Cox6c2, Cytochrome c oxidase subunit 6C-2 in Rattus norvegicus

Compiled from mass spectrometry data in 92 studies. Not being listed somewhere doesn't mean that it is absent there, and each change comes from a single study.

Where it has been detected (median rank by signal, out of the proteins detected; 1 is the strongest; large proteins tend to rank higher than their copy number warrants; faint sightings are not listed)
  kidney tubules	no. 6 of 5900 (1 study)
  glomerulus	no. 11 of 6200 (1 study)
  left ventricle	no. 120 of 5400 (1 study)
  kidney	no. 100 of 4000 (6 studies, 68 to 200)
  heart	no. 90 of 2100 (14 studies, middle half 70 to 160)
  atrial cardiomyocytes	no. 130 of 4400 (1 study)
  muscle	no. 82 of 1400 (1 study)
  right ventricle	no. 140 of 3200 (2 studies, 78 to 190)
  spinal cord	no. 190 of 5500 (4 studies, 58 to 570)
  heart ventricle	no. 120 of 2100 (1 study)
  skeletal muscle	no. 140 of 2600 (2 studies, 59 to 220)
  spermatocytes	no. 180 of 4300 (1 study)
  cerebellum molecular layer	no. 200 of 5100 (1 study)
  primary hepatocytes	no. 140 of 2200 (1 study)
  cerebellar white matter	no. 220 of 4900 (1 study)
  tibialis anterior muscle	no. 83 of 640 (1 study)
  frontal cortex	no. 240 of 4800 (1 study)
  brain	no. 190 of 3100 (8 studies, middle half 110 to 360)
  left atrium	no. 260 of 5600 (1 study)
  right atrium	no. 280 of 5700 (1 study)
  testis	no. 210 of 3000 (4 studies, 120 to 300)
  spermatids	no. 270 of 4200 (1 study)
  bone marrow mesenchymal stromal cells	no. 370 of 7300 (1 study)
  spinal dorsal horn	no. 180 of 1700 (1 study)
  Sertoli cells	no. 310 of 4400 (1 study)
  hippocampus	no. 320 of 4600 (8 studies, middle half 180 to 820)
  plantaris muscle	no. 170 of 1100 (1 study)
  neocortex	no. 320 of 3300 (1 study)
  lung	no. 430 of 5100 (3 studies, 430 to 840)
  heart left ventricle	no. 350 of 3300 (4 studies, 76 to 690)
  spleen	no. 320 of 2600 (1 study)
  liver	no. 410 of 3300 (13 studies, middle half 240 to 590)
  colon	no. 310 of 1800 (1 study)
  INS-1E cells	no. 670 of 6300 (2 studies, 430 to 910)
  trigeminal ganglion	no. 620 of 4800 (1 study)
  medial amygdala	no. 610 of 4500 (1 study)
  NR8383 cells	no. 780 of 6000 (1 study)
  blood	no. 370 of 1400 (1 study)
  liver microtissues	no. 310 of 880 (1 study)
  oligodendrocyte precursor cells	no. 640 of 3400 (1 study)
  biotube graft	no. 460 of 1600 (1 study)
  medial prefrontal cortex	no. 790 of 4500 (1 study)
  lateral septum	no. 820 of 3800 (1 study)
  PC12 cells	no. 880 of 3600 (1 study)
  cardiac fibroblasts	no. 790 of 2800 (1 study)
  skin	no. 420 of 780 (1 study)
  prostate	no. 990 of 3900 (1 study)
  submandibular gland	no. 1100 of 4700 (1 study)
  cardiomyocytes	no. 930 of 3000 (3 studies, 580 to 1100)
  cortical neurons	no. 980 of 3300 (2 studies, 800 to 1200)
  ovary	no. 940 of 2400 (1 study)
  cochlea	no. 1100 of 2000 (1 study)
  cardiomyocyte-neuron co-culture	no. 1400 of 2500 (1 study)
  INS-1 cells	no. 2400 of 5000 (1 study)
  neurointermediate lobe of pituitary	no. 4100 of 7400 (2 studies, 4000 to 4200)

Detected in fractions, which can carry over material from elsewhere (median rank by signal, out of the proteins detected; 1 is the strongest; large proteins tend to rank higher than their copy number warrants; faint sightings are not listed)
  spermatids, manchette	no. 45 of 1700 (1 study)
  INS-1E cells, nucleus	no. 170 of 9300 (1 study)
  right ventricle, mitochondria	no. 130 of 2500 (1 study)
  heart, mitochondria	no. 96 of 790 (1 study)
  hippocampus, synaptoneurosomes	no. 400 of 3800 (1 study)
  INS-1E cells, membranes	no. 640 of 9300 (1 study)
  liver, microsomes	no. 860 of 5400 (1 study)
  L6 myoblasts, membranes	no. 1600 of 6200 (1 study)

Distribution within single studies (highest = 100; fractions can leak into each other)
  left ventricle 100, right ventricle 57, left atrium 34, right atrium 26
  heart 100, skeletal muscle 43, brain 22, kidney 17, down to lung 3
  kidney 100, skeletal muscle 76, testis 41, lung 14
  kidney 100, brain 80, liver 60, testis 41
  microvascular fragment spheroids 100, tumor cell spheroids 75, angiotumoroids 17
  fractions of INS-1E cells: nucleus 100, whole 22, membranes 12, cytoplasm 1

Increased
  ZSF1 obese HFpEF vs WKY control — liver of rats — 1.8-fold (n=5)

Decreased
  angiotumoroid (tumor cells plus microvascular fragments) vs tumor cell spheroid — angiotumoroids of primary rat breast tumor cells co-cultured with adipose-derived microvascular fragments in low-attachment culture vs spheroids of primary rat breast tumor cells grown in low-attachment culture — 4.3-fold (n=4)
  angiotumoroid (tumor cells plus microvascular fragments) vs microvascular fragment spheroid — angiotumoroids of primary rat breast tumor cells co-cultured with adipose-derived microvascular fragments in low-attachment culture vs spheroids of rat adipose-derived microvascular fragments grown in low-attachment culture — 5.6-fold (n=4)
  TNBS-induced ulcerative colitis vs untreated control — colon tissue of rats — 1.5-fold (n=3)

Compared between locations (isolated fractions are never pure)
  cardiac fibroblasts vs cardiomyocytes — Rattus norvegicus — 1.8-fold lower (n=3)
  cytoplasm vs total lysate — Rattus norvegicus INS-1E cells — 150-fold lower (n=3)
  membrane fraction vs total lysate — Rattus norvegicus INS-1E cells — 2-fold lower (n=3)
  nucleus vs total lysate — Rattus norvegicus INS-1E cells — 4.3-fold higher (n=3)
  kidney vs lung — Rattus norvegicus — 5.9-fold higher (n=8, technical repeats)
  kidney vs liver — Rattus norvegicus — 1.6-fold higher (n=3)
  tubules vs glomeruli, after ex vivo perifusion — Rattus norvegicus — 2.4-fold higher (n=3)
  left atrium vs left ventricle — heart tissue of rats — 3-fold lower (n=3)
  lung vs kidney — Rattus norvegicus — 7.5-fold lower (n=4)
  skeletal muscle vs liver, both fresh frozen — Rattus norvegicus — 5-fold higher (n=4)
  right atrium vs right ventricle — heart tissue of rats — 2.2-fold lower (n=3)
  testis vs kidney — Rattus norvegicus — 2.4-fold lower (n=4)